== rplQ (Large ribosomal subunit protein bL17) in Escherichia coli ==

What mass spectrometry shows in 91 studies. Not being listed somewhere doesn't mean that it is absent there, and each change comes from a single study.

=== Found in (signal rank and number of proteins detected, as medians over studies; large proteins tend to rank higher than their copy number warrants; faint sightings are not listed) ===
cultured cells (Escherichia coli with Escherichia virus T7): #46 of 2700 (1 study)
cultured cells (Escherichia coli with Escherichia phage hildybeyeler): #48 of 2400 (1 study)
cultured cells (Escherichia coli with Eggerthella lenta): #67 of 1300 (1 study)
biofilm: #88 of 2100 (2 studies, 6 to 170)
cultured cells: #88 of 1600 (72 studies, middle half 55 to 130)
cultured cells (Escherichia coli with Piromyces finnis): #140 of 1600 (1 study)
adhered cells: #160 of 1000 (1 study)
SNU-C5 cells (Homo sapiens with Escherichia coli): #3800 of 9100 (1 study)

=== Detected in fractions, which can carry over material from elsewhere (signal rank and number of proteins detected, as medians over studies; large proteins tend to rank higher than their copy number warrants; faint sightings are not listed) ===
cultured cells, soluble fraction: #14 of 2100 (1 study)
cultured cells, ribosomes: #8 of 460 (2 studies, 1 to 15)
cultured cells, 50S ribosomal particles: #16 of 860 (1 study)
cultured cells, 50S ribosomal subunits: #16 of 560 (1 study)
cultured cells, insoluble fraction: #45 of 1900 (3 studies, 28 to 96)
cultured cells, soluble high molecular weight fraction: #58 of 1800 (1 study)
cultured cells, 40S particles: #54 of 1000 (1 study)
colony biofilm, outer membrane and extracellular matrix: #45 of 610 (1 study)
cultured cells, extracellular vesicles: #50 of 660 (2 studies, 33 to 68)
cultured cells, membrane vesicles, gradient fraction 2: #58 of 760 (1 study)
cultured cells, protein aggregates: #110 of 2400 (1 study)
cultured cells, Tris-soluble fraction: #96 of 830 (1 study)
cultured cells, OOPS interphase: #110 of 1100 (1 study)
cultured cells, Tris/SDS-soluble fraction: #120 of 650 (1 study)
cultured cells, inclusion bodies: #160 of 1100 (1 study)
cultured cells, membrane vesicles, gradient fraction 10: #170 of 1100 (1 study)
cultured cells, membrane vesicles, gradient fraction 11: #220 of 1900 (1 study)
cultured cells, membranes: #220 of 1600 (2 studies, 110 to 330)
cultured cells, membrane vesicles: #240 of 1500 (1 study)
cultured cells, cell surface: #180 of 700 (1 study)
cultured cells, membrane vesicles, gradient fraction 3: #290 of 1600 (1 study)
cultured cells, membrane vesicles, gradient fraction 8: #330 of 2000 (1 study)
cultured cells, membrane vesicles, gradient fraction 7: #440 of 2000 (1 study)
cultured cells, membrane vesicles, gradient fraction 6: #520 of 2000 (1 study)
cultured cells, membrane vesicles, gradient fraction 5: #550 of 2000 (1 study)

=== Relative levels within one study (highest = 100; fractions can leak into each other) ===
fractions of cultured cells: membrane vesicles, gradient fraction 2 100, membrane vesicles, gradient fraction 11 44, membrane vesicles, gradient fraction 10 38, membrane vesicles, gradient fraction 3 36, down to membrane vesicles, gradient fraction 4 19
fractions of cultured cells: Tris-soluble fraction 100, Tris/SDS-soluble fraction 85

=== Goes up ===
soft HA gel (44 Pa) vs stiffer HA gel (2 kPa) [Escherichia coli K-12 cells adhered for 3 h to hyaluronic acid hydrogels]: 2.5× (n=3)
periplasmic hGH production (OmpA signal peptide) vs empty vector [Escherichia coli W3110 Δrha cells carrying a rhamnose-inducible expression vector, grown in LB]: 1.9× (n=3)
periplasmic hGH production (PhoA signal peptide) vs empty vector [Escherichia coli W3110 Δrha cells carrying a rhamnose-inducible expression vector, grown in LB]: 1.8× (n=3)
45 min outgrowth vs stationary phase (0 min) [Escherichia coli K-12 cells growing in LB]: 2.4× (n=2)
90 min outgrowth vs stationary phase (0 min) [Escherichia coli K-12 cells growing in LB]: 5.3× (n=2)
exponential phase vs lag phase [OOPS interphase (protein-RNA adducts) from UV-cross-linked Escherichia coli K-12 DH5α cells grown in M9LB medium]: 1.6× (n=3)
corramycin (0.125x MIC) vs DMSO [Escherichia coli ATCC 25922 cells grown in LB to early stationary phase]: 1.5× (n=4)
glucose plus casamino acids vs glucose only, argR deletion [Escherichia coli BW25113 cells grown in M9 minimal medium]: 1.6× (n=3)
lyophilized vs flash-frozen cell pellets before bead-beating [cultured Escherichia coli K-12 MG1655 cells grown in LB broth]: 5.2× (n=5)
EPEC-0 infection (2 h) vs uninfected [human SNU-C5 colorectal cancer cells]: 4.6× (n=2)
EPEC-1 infection (2 h) vs uninfected [human SNU-C5 colorectal cancer cells]: 21× (n=2)
EPEC-2 infection (2 h) vs uninfected [human SNU-C5 colorectal cancer cells]: 17× (n=2)
EPEC-1 TirAA infection (2 h) vs uninfected [human SNU-C5 colorectal cancer cells]: 25× (n=2)

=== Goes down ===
40S particles vs 50S particles, both in rneΔMTS strain [40S particles from sucrose gradients of Escherichia coli K-12 cells vs 50S ribosomal particles from sucrose gradients of Escherichia coli K-12 cells]: 9.8× (n=4)
early stationary phase vs exponential phase [Escherichia coli K-12 DH5α cells grown in M9LB medium]: 1.4× (n=3)
early stationary phase vs exponential phase [OOPS interphase (protein-RNA adducts) from UV-cross-linked Escherichia coli K-12 DH5α cells grown in M9LB medium]: 2× (n=3)
RNase digestion vs no RNase [OOPS interphase (protein-RNA adducts) from UV-cross-linked Escherichia coli cells]: 1.7× (n=4)
5x rnpA49 amplification vs rnpA49 parent, both at 40 C [Escherichia coli K-12 MG1655 cultures]: 1.3× (n=2)
K4M* strain vs K4e parental strain [engineered formatotrophic Escherichia coli K4 strains]: 1.5× (n=3)
evolved K4Me2 vs K4e parental strain [engineered formatotrophic Escherichia coli K4 strains]: 1.5× (n=3)

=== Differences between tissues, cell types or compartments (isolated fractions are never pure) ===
Tris/Triton X-100-soluble fraction vs Tris-soluble fraction [Escherichia coli K-12 MG1655 cells grown in LB to early stationary phase]: quantified only in Tris-soluble (n=3)
outer membrane vesicles vs parent whole bacteria [Escherichia coli cultured cells]: 3.6× higher (n=3)